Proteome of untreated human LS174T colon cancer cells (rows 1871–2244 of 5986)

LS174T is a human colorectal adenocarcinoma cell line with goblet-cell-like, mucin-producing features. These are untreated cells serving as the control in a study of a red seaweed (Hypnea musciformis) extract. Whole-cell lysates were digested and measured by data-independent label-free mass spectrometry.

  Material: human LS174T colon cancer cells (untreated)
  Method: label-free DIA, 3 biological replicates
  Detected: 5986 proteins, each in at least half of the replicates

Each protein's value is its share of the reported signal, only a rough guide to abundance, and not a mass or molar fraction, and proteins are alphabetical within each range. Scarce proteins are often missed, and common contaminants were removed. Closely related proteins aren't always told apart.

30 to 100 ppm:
ABCC5 (ATP-binding cassette sub-family C member 5); ABCF2 (ATP-binding cassette sub-family F member 2); ABRAXAS2 (BRISC complex subunit Abraxas 2); ACBD3 (Golgi resident protein GCP60); ACOX1 (Peroxisomal acyl-coenzyme A oxidase 1); ADD3 (Gamma-adducin); AGPAT5 (1-acyl-sn-glycerol-3-phosphate acyltransferase epsilon); AGT (Angiotensinogen); AKAP8 (A-kinase anchor protein 8).
AKR1C2/AKR1C1 (Aldo-keto reductase family 1 member C2); ALDH3A1 (Aldehyde dehydrogenase, dimeric NADP-preferring); AP1S1 (AP-1 complex subunit sigma-1A); AP2A2 (AP-2 complex subunit alpha-2); APIP (Methylthioribulose-1-phosphate dehydratase); APOE (Apolipoprotein E); APP (Amyloid-beta precursor protein); APPL1 (DCC-interacting protein 13-alpha); ARFGAP1 (ADP-ribosylation factor GTPase-activating protein 1).
ARFGAP2 (ADP-ribosylation factor GTPase-activating protein 2); ARHGEF1 (Rho guanine nucleotide exchange factor 1); ARL1 (ADP-ribosylation factor-like protein 1); ARL2 (ADP-ribosylation factor-like protein 2); ARL3 (ADP-ribosylation factor-like protein 3); ARL6IP4 (ADP-ribosylation factor-like protein 6-interacting protein 4); ARL8B (ADP-ribosylation factor-like protein 8B); ATAD1 (Outer mitochondrial transmembrane helix translocase); ATG4B (Cysteine protease ATG4B).
ATP13A1 (Endoplasmic reticulum transmembrane helix translocase); ATP6AP1 (V-type proton ATPase subunit S1); ATP6V1D (V-type proton ATPase subunit D); ATPAF2 (ATP synthase mitochondrial F1 complex assembly factor 2); AUP1 (Lipid droplet-regulating VLDL assembly factor AUP1); BAG5 (BAG family molecular chaperone regulator 5); BCCIP (BRCA2 and CDKN1A-interacting protein); BCKDHB (2-oxoisovalerate dehydrogenase subunit beta, mitochondrial); BCL2L2 (Bcl-2-like protein 2).
BMS1 (Ribosome biogenesis protein BMS1 homolog); BOP1 (Ribosome biogenesis protein BOP1); CBX8 (Chromobox protein homolog 8); CCAR1 (Cell division cycle and apoptosis regulator protein 1); CCDC50 (Coiled-coil domain-containing protein 50); CDC42BPB (Serine/threonine-protein kinase MRCK beta); CDIPT (CDP-diacylglycerol--inositol 3-phosphatidyltransferase); CDK2 (Cyclin-dependent kinase 2); CDKN2AIP (CDKN2A-interacting protein).
CEMIP (Cell migration-inducing and hyaluronan-binding protein); CERS2 (Ceramide synthase 2); CHAF1B (Chromatin assembly factor 1 subunit B); CHAMP1 (Chromosome alignment-maintaining phosphoprotein 1); CHERP (Calcium homeostasis endoplasmic reticulum protein); CIAO1 (Probable cytosolic iron-sulfur protein assembly protein CIAO1); CISD1 (CDGSH iron-sulfur domain-containing protein 1); CISD2 (CDGSH iron-sulfur domain-containing protein 2); CNOT1 (CCR4-NOT transcription complex subunit 1).
COMTD1 (Catechol O-methyltransferase domain-containing protein 1); COPG2 (Coatomer subunit gamma-2); COPS5 (COP9 signalosome complex subunit 5); COPS8 (COP9 signalosome complex subunit 8); CPSF1 (Cleavage and polyadenylation specificity factor subunit 1); CRYBG3 (Very large A-kinase anchor protein); CSTF1 (Cleavage stimulation factor subunit 1); CTBP2 (C-terminal-binding protein 2); CYP4F2 (Cytochrome P450 4F2).
DCPS (m7GpppX diphosphatase); DDX54 (ATP-dependent RNA helicase DDX54); DENR (Density-regulated protein); DHX29 (ATP-dependent RNA helicase DHX29); DHX33 (ATP-dependent RNA helicase DHX33); DNAJC8 (DnaJ homolog subfamily C member 8); DNPEP (Aspartyl aminopeptidase); DPM3 (Dolichol-phosphate mannosyltransferase subunit 3); DR1 (Protein Dr1).
DRG2 (Developmentally-regulated GTP-binding protein 2); EDC4 (Enhancer of mRNA-decapping protein 4); EIF2AK2 (Interferon-induced, double-stranded RNA-activated protein kinase); EIF3J (Eukaryotic translation initiation factor 3 subunit J); EIF4A2 (Eukaryotic initiation factor 4A-II); ELOVL1 (Very long chain fatty acid elongase 1); EMC1 (ER membrane protein complex subunit 1); EMC10 (ER membrane protein complex subunit 10); ENO2 (Gamma-enolase).
ERG28 (Ergosterol biosynthetic protein 28 homolog); ERGIC1 (Endoplasmic reticulum-Golgi intermediate compartment protein 1); ETFDH (Electron transfer flavoprotein-ubiquinone oxidoreductase, mitochondrial); EXOC3 (Exocyst complex component 3); FAF1 (FAS-associated factor 1); FAF2 (FAS-associated factor 2); FIP1L1 (Pre-mRNA 3'-end-processing factor FIP1); FIS1 (Mitochondrial fission 1 protein); FOXA1 (Hepatocyte nuclear factor 3-alpha).
FSCN1 (Fascin); FUCA1 (Tissue alpha-L-fucosidase); GALK2 (N-acetylgalactosamine kinase); GALNT1 (Polypeptide N-acetylgalactosaminyltransferase 1); GALNT7 (N-acetylgalactosaminyltransferase 7); GATA6 (Transcription factor GATA-6); GATAD2A (Transcriptional repressor p66-alpha); GLG1 (Golgi apparatus protein 1); GMPPA (Mannose-1-phosphate guanylyltransferase regulatory subunit alpha).
GNA11 (Guanine nucleotide-binding protein subunit alpha-11); GOLGB1 (Golgin subfamily B member 1); GOLPH3 (Golgi phosphoprotein 3); GORASP2 (Golgi reassembly-stacking protein 2); GOSR1 (Golgi SNAP receptor complex member 1); GPKOW (G-patch domain and KOW motifs-containing protein); GPR89A/GPR89B (Golgi pH regulator A); GRPEL1 (GrpE protein homolog 1, mitochondrial); GSPT2 (Eukaryotic peptide chain release factor GTP-binding subunit ERF3B).
GTF2B (Transcription initiation factor IIB); GTF2F1 (General transcription factor IIF subunit 1); GYG1 (Glycogenin-1); HAX1 (HCLS1-associated protein X-1); HCFC1 (Host cell factor 1); HEBP1 (Heme-binding protein 1); HGS (Hepatocyte growth factor-regulated tyrosine kinase substrate); HIBCH (3-hydroxyisobutyryl-CoA hydrolase, mitochondrial); HIRIP3 (HIRA-interacting protein 3).
HK1 (Hexokinase-1); HMGCL (Hydroxymethylglutaryl-CoA lyase, mitochondrial); HNRNPLL (Heterogeneous nuclear ribonucleoprotein L-like); HTATIP2 (Protein HTATIP2); IGF2BP2 (Insulin-like growth factor 2 mRNA-binding protein 2); ILK (Scaffold protein ILK); IRF2BP2 (Interferon regulatory factor 2-binding protein 2); ISG15 (Ubiquitin-like protein ISG15); ITPR3 (Inositol 1,4,5-trisphosphate-gated calcium channel ITPR3).
IWS1 (Protein IWS1 homolog); JMJD6 (Bifunctional arginine demethylase and lysyl-hydroxylase JMJD6); KANK1 (KN motif and ankyrin repeat domain-containing protein 1); KDM1A (Lysine-specific histone demethylase 1A); KGD4 (Alpha-ketoglutarate dehydrogenase component 4); KIFBP (KIF-binding protein); KLC1 (Kinesin light chain 1); KPNA6 (Importin subunit alpha-7); LAMTOR3 (Ragulator complex protein LAMTOR3).
LAMTOR4 (Ragulator complex protein LAMTOR4); LARP4B (La-related protein 4B); LAS1L (Ribosomal biogenesis protein LAS1L); LIMA1 (LIM domain and actin-binding protein 1); LNPEP (Leucyl-cystinyl aminopeptidase); LPCAT2 (Lysophosphatidylcholine acyltransferase 2); LPCAT3 (Lysophospholipid acyltransferase 5); LRBA (Lipopolysaccharide-responsive and beige-like anchor protein); LRRFIP1 (Leucine-rich repeat flightless-interacting protein 1).
LSM6 (U6 snRNA-associated Sm-like protein LSm6); LSM7 (U6 snRNA-associated Sm-like protein LSm7); LYN (Tyrosine-protein kinase Lyn); LYPLAL1 (Lysophospholipase-like protein 1); MAK16 (Protein MAK16 homolog); MALSU1 (Mitochondrial assembly of ribosomal large subunit protein 1); MAP1LC3B2/MAP1LC3B (Microtubule-associated protein 1 light chain 3 beta 2); MAP3K20 (Mitogen-activated protein kinase kinase kinase 20); MAPK3 (Mitogen-activated protein kinase 3).
MARCHF5 (E3 ubiquitin-protein ligase MARCHF5); MBNL2/MBNL1 (Muscleblind-like protein 2); MEPCE (7SK snRNA methylphosphate capping enzyme); METTL3 (N(6)-adenosine-methyltransferase catalytic subunit METTL3); MFAP1 (Microfibrillar-associated protein 1); MMGT1 (ER membrane protein complex subunit 5); MOGS (Mannosyl-oligosaccharide glucosidase); MPHOSPH10 (U3 small nucleolar ribonucleoprotein protein MPP10); MPI (Mannose-6-phosphate isomerase).
MRM3 (rRNA methyltransferase 3, mitochondrial); MRPL12 (Large ribosomal subunit protein bL12m); MRPL13 (Large ribosomal subunit protein uL13m); MRPL18 (Large ribosomal subunit protein uL18m); MRPL48 (Large ribosomal subunit protein mL48); MRPL55 (Large ribosomal subunit protein mL55); MRPL9 (Large ribosomal subunit protein bL9m); MRPS14 (Small ribosomal subunit protein uS14m); MRPS21 (Small ribosomal subunit protein bS21m).
MRPS26 (Small ribosomal subunit protein mS26); MRPS27 (Small ribosomal subunit protein mS27); MTFP1 (Mitochondrial fission process protein 1); MTTP (Microsomal triglyceride transfer protein large subunit); MTX2 (Metaxin-2); NAA10 (N-alpha-acetyltransferase 10); NCAPH (Condensin complex subunit 2); NCKAP1 (Nck-associated protein 1); NCOA5 (Nuclear receptor coactivator 5).
NDUFA11 (NADH dehydrogenase [ubiquinone] 1 alpha subcomplex subunit 11); NDUFAF3 (NADH dehydrogenase [ubiquinone] 1 alpha subcomplex assembly factor 3); NDUFAF4 (NADH dehydrogenase [ubiquinone] 1 alpha subcomplex assembly factor 4); NDUFB6 (NADH dehydrogenase [ubiquinone] 1 beta subcomplex subunit 6); NELFB (Negative elongation factor B); NELFE (Negative elongation factor E); NFKB1 (Nuclear factor NF-kappa-B p105 subunit); NFS1 (Cysteine desulfurase); NGDN (Neuroguidin).
NIBAN2 (Protein Niban 2); NIPSNAP2 (Protein NipSnap homolog 2); NLE1 (Notchless protein homolog 1); NOC4L (Nucleolar complex protein 4 homolog); NOL11 (Nucleolar protein 11); NSA2 (Ribosome biogenesis protein NSA2 homolog); NT5DC1 (5'-nucleotidase domain-containing protein 1); NTPCR (Cancer-related nucleoside-triphosphatase); NUBP2 (Cytosolic Fe-S cluster assembly factor NUBP2).
NUDT19 (Acyl-coenzyme A diphosphatase NUDT19); NUDT3 (Diphosphoinositol polyphosphate phosphohydrolase 1); NUP107 (Nuclear pore complex protein Nup107); NUP153 (Nuclear pore complex protein Nup153); NUP214 (Nuclear pore complex protein Nup214); NUP43 (Nucleoporin Nup43); NUP88 (Nuclear pore complex protein Nup88); OAS1 (2'-5'-oligoadenylate synthase 1); OAT (Ornithine aminotransferase, mitochondrial).
ORMDL2 (ORM1-like protein 2); OSBPL8 (Oxysterol-binding protein-related protein 8); OVCA2 (Esterase OVCA2); PAAF1 (Proteasomal ATPase-associated factor 1); PACSIN2 (Protein kinase C and casein kinase substrate in neurons protein 2); PAK1IP1 (p21-activated protein kinase-interacting protein 1); PAPSS2 (Bifunctional 3'-phosphoadenosine 5'-phosphosulfate synthase 2); PARN (Poly(A)-specific ribonuclease PARN); PDCD11 (Protein RRP5 homolog).
PDCD5 (Programmed cell death protein 5); PDE6D (Retinal rod rhodopsin-sensitive cGMP 3',5'-cyclic phosphodiesterase subunit delta); PDXK (Pyridoxal kinase); PELO (Protein pelota homolog); PELP1 (Proline-, glutamic acid- and leucine-rich protein 1); PFKP (ATP-dependent 6-phosphofructokinase, platelet type); PHPT1 (14 kDa phosphohistidine phosphatase); PIN1 (Peptidyl-prolyl cis-trans isomerase NIMA-interacting 1); PLCB3 (1-phosphatidylinositol 4,5-bisphosphate phosphodiesterase beta-3).
PLD3 (5'-3' exonuclease PLD3); PLEK2 (Pleckstrin-2); PLXNB2 (Plexin-B2); PM20D2 (Xaa-Arg dipeptidase); PMM2 (Phosphomannomutase 2); POGZ (Pogo transposable element with ZNF domain); POLDIP2 (Polymerase delta-interacting protein 2); POLG (DNA polymerase subunit gamma-1); POLR1D (DNA-directed RNA polymerases I and III subunit RPAC2).
POLR1G (DNA-directed RNA polymerase I subunit RPA34); PPAT (Amidophosphoribosyltransferase); PPIE (Peptidyl-prolyl cis-trans isomerase E); PPIH (Peptidyl-prolyl cis-trans isomerase H); PPIP5K2 (Inositol hexakisphosphate and diphosphoinositol-pentakisphosphate kinase 2); PPP1R1B (Protein phosphatase 1 regulatory subunit 1B); PRC1 (Protein regulator of cytokinesis 1); PRKAA1 (5'-AMP-activated protein kinase catalytic subunit alpha-1); PRKAR1A (cAMP-dependent protein kinase type I-alpha regulatory subunit).
PRKRA (Interferon-inducible double-stranded RNA-dependent protein kinase activator A); PTRH2 (Peptidyl-tRNA hydrolase 2, mitochondrial); PUM1 (Pumilio homolog 1); QDPR (Dihydropteridine reductase); QNG1 (Queuosine 5'-phosphate N-glycosylase/hydrolase); QSOX2 (Sulfhydryl oxidase 2); QTRT2 (Queuine tRNA-ribosyltransferase accessory subunit 2); RAB4A (Ras-related protein Rab-4A); RABGGTA (Geranylgeranyl transferase type-2 subunit alpha).
RABL6 (Rab-like protein 6); RALB (Ras-related protein Ral-B); RB1 (Retinoblastoma-associated protein); RBM10 (RNA-binding protein 10); RBM12 (RNA-binding protein 12); RBM17 (Splicing factor 45); RBM28 (RNA-binding protein 28); RBM42 (RNA-binding protein 42); RDH13 (Retinol dehydrogenase 13).
RDH14 (Retinol dehydrogenase 14); RECQL (ATP-dependent DNA helicase Q1); REFSEQ:XP_001252647; RFC3 (Replication factor C subunit 3); RIOX1 (Ribosomal oxygenase 1); RMDN1 (Regulator of microtubule dynamics protein 1); RMND1 (Required for meiotic nuclear division protein 1 homolog); RNASEH2A (Ribonuclease H2 subunit A); RNF128 (E3 ubiquitin-protein ligase RNF128).
RNF40 (E3 ubiquitin-protein ligase BRE1B); RO60 (RNA-binding protein RO60); RPA2 (Replication protein A 32 kDa subunit); RPF2 (Ribosome production factor 2 homolog); RPRD1B (Regulation of nuclear pre-mRNA domain-containing protein 1B); RPS6KA1 (Ribosomal protein S6 kinase alpha-1); RPS6KA3 (Ribosomal protein S6 kinase alpha-3); RRP15 (RRP15-like protein); RTCA (RNA 3'-terminal phosphate cyclase).
S100A11 (Protein S100-A11); SAP30BP (SAP30-binding protein); SATB1 (DNA-binding protein SATB1); SBDS (Ribosome maturation protein SBDS); SCAMP1 (Secretory carrier-associated membrane protein 1); SDF2L1 (Stromal cell-derived factor 2-like protein 1); SDHD (Succinate dehydrogenase [ubiquinone] cytochrome b small subunit, mitochondrial); SEC24B (Protein transport protein Sec24B); SELENBP1 (Methanethiol oxidase).
SETD7 (Histone-lysine N-methyltransferase SETD7); SFT2D2 (Vesicle transport protein SFT2B); SIGIRR (Single Ig IL-1-related receptor); SIN3A (Paired amphipathic helix protein Sin3a); SLC16A3 (Monocarboxylate transporter 4); SLC35B2 (Adenosine 3'-phospho 5'-phosphosulfate transporter 1); SLC7A1 (High affinity cationic amino acid transporter 1); SMAP (Small acidic protein); SMARCA2 (SWI/SNF-related matrix-associated actin-dependent regulator of chromatin subfamily A member 2).
SMARCB1 (SWI/SNF-related matrix-associated actin-dependent regulator of chromatin subfamily B member 1); SMARCC2 (SWI/SNF complex subunit SMARCC2); SMARCE1 (SWI/SNF-related matrix-associated actin-dependent regulator of chromatin subfamily E member 1); SNX17 (Sorting nexin-17); SNX2 (Sorting nexin-2); SPOUT1 (28S rRNA (uridine-N(3))-methyltransferase); SPRYD4 (SPRY domain-containing protein 4); SPTLC2 (Serine palmitoyltransferase 2); SRM (Spermidine synthase).
SUPT5H (Transcription elongation factor SPT5); SUPV3L1 (ATP-dependent RNA helicase SUPV3L1, mitochondrial); SYNJ2BP (Synaptojanin-2-binding protein); TAP2 (Antigen peptide transporter 2); TAX1BP3 (Tax1-binding protein 3); TBCC (Tubulin-specific chaperone C); TBCD (Tubulin-specific chaperone D); TEX264 (Testis-expressed protein 264); TIAL1 (Nucleolysin TIAR).
TIMM13 (Mitochondrial import inner membrane translocase subunit Tim13); TIPRL (TIP41-like protein); TK1 (Thymidine kinase, cytosolic); TMEM115 (Transmembrane protein 115); TMEM165 (Putative divalent cation/proton antiporter TMEM165); TMEM41B (Transmembrane protein 41B); TMEM50B (Transmembrane protein 50B); TNKS1BP1 (182 kDa tankyrase-1-binding protein); TOE1 (Target of EGR1 protein 1).
TOLLIP (Toll-interacting protein); TOMM70 (Mitochondrial import receptor subunit TOM70); TPD52 (Tumor protein D52); TPMT (Thiopurine S-methyltransferase); TPX2 (Targeting protein for Xklp2); TRAPPC3 (Trafficking protein particle complex subunit 3); TRAPPC4 (Trafficking protein particle complex subunit 4); TRIP12 (E3 ubiquitin-protein ligase TRIP12); TSNAX (Translin-associated protein X).
TSPAN6 (Tetraspanin-6); TUBG1 (Tubulin gamma-1 chain); UAP1 (UDP-N-acetylhexosamine pyrophosphorylase); UBE2E1/UBE2E3 (Ubiquitin-conjugating enzyme E2 E1); UBE2E3 (Ubiquitin-conjugating enzyme E2 E3); UBE2O ((E3-independent) E2 ubiquitin-conjugating enzyme); UBE2S (Ubiquitin-conjugating enzyme E2 S); UBE2Z (Ubiquitin-conjugating enzyme E2 Z); UBFD1 (Ubiquitin domain-containing protein UBFD1).
UBXN1 (UBX domain-containing protein 1); UFD1 (Ubiquitin recognition factor in ER-associated degradation protein 1); UGP2 (UTP--glucose-1-phosphate uridylyltransferase); UQCRH (Cytochrome b-c1 complex subunit 6, mitochondrial); USP10 (Ubiquitin carboxyl-terminal hydrolase 10); USP22 (Ubiquitin carboxyl-terminal hydrolase 22); USP39 (Ubiquitin carboxyl-terminal hydrolase 39); UTP15 (U3 small nucleolar RNA-associated protein 15 homolog); UTP25 (U3 small nucleolar RNA-associated protein 25 homolog).
UTP3 (Something about silencing protein 10); VAMP8 (Vesicle-associated membrane protein 8); VKORC1 (Vitamin K epoxide reductase complex subunit 1); VMA21 (Vacuolar ATPase assembly integral membrane protein VMA21); VPS25 (Vacuolar protein-sorting-associated protein 25); VPS26B (Vacuolar protein sorting-associated protein 26B); VPS28 (Vacuolar protein sorting-associated protein 28 homolog); VTA1 (Vacuolar protein sorting-associated protein VTA1 homolog); WASH3P/WASH2P (Putative WAS protein family homolog 3).
WBP2 (WW domain-binding protein 2); WDHD1 (WD repeat and HMG-box DNA-binding protein 1); WDR46 (WD repeat-containing protein 46); WRNIP1 (ATPase WRNIP1); XPO7 (Exportin-7); YARS2 (Tyrosine--tRNA ligase, mitochondrial); YKT6 (Synaptobrevin homolog YKT6); YY1 (Transcriptional repressor protein YY1); ZC3H4 (Zinc finger CCCH domain-containing protein 4).
ZFR (Zinc finger RNA-binding protein); ZNF326 (DBIRD complex subunit ZNF326); ZNF428 (Zinc finger protein 428); ZNF598 (E3 ubiquitin-protein ligase ZNF598); ZNF638 (Zinc finger protein 638).